== Salmo salar NDKA Nucleoside diphosphate kinase [B5XCJ8] ==

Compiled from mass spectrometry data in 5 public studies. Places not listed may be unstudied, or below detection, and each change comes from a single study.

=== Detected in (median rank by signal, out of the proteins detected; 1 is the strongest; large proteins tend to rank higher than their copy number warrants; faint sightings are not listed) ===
telencephalon — #88 of 9700 (1 study)
pituitary gland — #110 of 9400 (1 study)
optic tectum — #110 of 9400 (1 study)
cerebellum — #130 of 9300 (1 study)
medulla oblongata — #130 of 9100 (1 study)
skin mucus — #74 of 860 (1 study)
foodcrust — #42 of 190 (1 study)
blood serum — #180 of 440 (1 study)
blood plasma — #240 of 370 (1 study)